Detergent-insoluble proteins in human spinal cord: Parkinson's disease versus non-neurological controls

Post-mortem spinal cord from donors with alpha-synuclein-positive Parkinson's disease and from donors without neurological disease was extracted sequentially, and the protein remaining insoluble after sarkosyl detergent was dissolved in urea. This fraction concentrates aggregated proteins such as those forming inclusions. In Parkinson's disease, alpha-synuclein aggregates into Lewy bodies and Lewy neurites, which can extend beyond the brain into the spinal cord.

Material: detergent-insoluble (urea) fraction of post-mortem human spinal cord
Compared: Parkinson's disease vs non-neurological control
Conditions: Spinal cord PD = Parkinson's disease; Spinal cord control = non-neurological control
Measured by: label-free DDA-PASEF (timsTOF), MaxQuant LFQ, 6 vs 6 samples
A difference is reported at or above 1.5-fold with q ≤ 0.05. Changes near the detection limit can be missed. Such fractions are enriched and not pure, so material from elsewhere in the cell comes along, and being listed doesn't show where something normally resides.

Of 622 proteins compared, 1 was higher and none lower in “Spinal cord PD” than in “Spinal cord control”.

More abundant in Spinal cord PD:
symbol,protein_id,name,fold_change
SNCA,P37840,Alpha-synuclein,8.9×

Alpha-synuclein, the main structural component of Lewy pathology, rises about 8.9-fold in the insoluble fraction of Parkinson's disease spinal cord, consistent with its aggregation into detergent-resistant inclusions. The measurement covers total alpha-synuclein peptides and does not distinguish phosphorylated or fibrillar forms.